**Trypanosoma cruzi Tc00.1047053510241.50 (60S ribosomal protein L10, putative)**

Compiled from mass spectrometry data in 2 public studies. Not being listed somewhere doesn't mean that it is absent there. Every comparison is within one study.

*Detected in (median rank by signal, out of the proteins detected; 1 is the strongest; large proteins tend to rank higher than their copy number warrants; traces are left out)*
epimastigotes | no. 68 of 7500 (1 study)
amastigotes | no. 78 of 4700 (1 study)
cultured cells | no. 100 of 1900 (1 study)
cultured cells | no. 110 of 1900 (1 study)
trypomastigotes | no. 170 of 3400 (1 study)